Title: Felis catus CCT6A – Chaperonin containing TCP1 subunit 6A

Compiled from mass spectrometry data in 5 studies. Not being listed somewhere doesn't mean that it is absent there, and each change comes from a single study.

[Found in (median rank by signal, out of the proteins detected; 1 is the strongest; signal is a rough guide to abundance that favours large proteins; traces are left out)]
• brain	no. 100 of 1300 (1 study)
• renal cortex	no. 160 of 2600 (1 study)
• renal medulla	no. 160 of 2400 (1 study)
• oocytes	no. 250 of 3200 (1 study)
• skeletal muscle	no. 800 of 2100 (1 study)
• connective tissue	no. 880 of 1800 (1 study)
• blood serum	no. 850 of 1600 (1 study)